**Homo sapiens OXT – Oxytocin-neurophysin 1**

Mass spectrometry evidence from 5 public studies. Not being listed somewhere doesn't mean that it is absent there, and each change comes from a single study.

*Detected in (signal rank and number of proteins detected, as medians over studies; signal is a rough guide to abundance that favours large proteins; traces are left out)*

* oocytes [no. 810 of 1900 (1 study)]
* cerebrospinal fluid [no. 700 of 1300 (2 studies, 520 to 880)]
* amniotic fluid [no. 960 of 1800 (1 study)]

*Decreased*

* albumin-depleted amniotic fluid from pregnant women | about 31-33 weeks vs about 20 weeks of gestation | 1.6-fold (n=7)
* albumin-depleted amniotic fluid from pregnant women | about 31-33 weeks vs about 26 weeks of gestation | 2.1-fold (n=7)